## Syngr2, Synaptogyrin-2 in Rattus norvegicus

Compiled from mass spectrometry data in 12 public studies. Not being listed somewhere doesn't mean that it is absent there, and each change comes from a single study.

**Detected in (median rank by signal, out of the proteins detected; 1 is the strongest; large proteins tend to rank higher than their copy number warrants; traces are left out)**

• submandibular gland: rank 660 of 4700 (1 study)
• spermatocytes: rank 970 of 4300 (1 study)
• Sertoli cells: rank 1300 of 4400 (1 study)
• heart ventricle: rank 1000 of 2100 (1 study)
• spermatids: rank 1600 of 4200 (1 study)
• heart: rank 1900 of 5300 (2 studies, 1100 to 2800)
• cultured neuronal cells: rank 2800 of 6300 (1 study)
• cardiomyocytes: rank 2300 of 4000 (1 study)
• spinal cord: rank 2900 of 4900 (3 studies, 1200 to 3900)

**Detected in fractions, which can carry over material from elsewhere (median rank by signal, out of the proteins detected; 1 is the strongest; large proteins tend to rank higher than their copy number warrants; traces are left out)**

• liver, microsomes: rank 540 of 5400 (1 study)
• brain, synaptic vesicles: rank 440 of 3200 (1 study)